# Os02g0205400 Os02g0205400 protein in Oryza sativa

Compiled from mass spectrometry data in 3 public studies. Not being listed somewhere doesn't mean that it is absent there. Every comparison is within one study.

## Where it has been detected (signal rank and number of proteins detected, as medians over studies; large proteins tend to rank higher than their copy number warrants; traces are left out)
- seedling; #2500 of 4200 (1 study)
- leaf; #3700 of 7000 (2 studies, 2500 to 5000)
- seed; #3800 of 6000 (1 study)